Mmp16, Matrix metalloproteinase-16, Mus musculus

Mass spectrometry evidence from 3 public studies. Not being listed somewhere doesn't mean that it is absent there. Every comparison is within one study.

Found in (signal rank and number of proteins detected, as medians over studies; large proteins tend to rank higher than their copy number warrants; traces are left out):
* cortical GFP-negative cells  no. 3000 of 4700 (1 study)
* primary neurons  no. 6100 of 9200 (1 study)

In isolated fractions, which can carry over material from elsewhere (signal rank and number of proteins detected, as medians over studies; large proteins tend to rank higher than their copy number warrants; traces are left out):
* striatum, synaptosomes  no. 1900 of 7800 (1 study)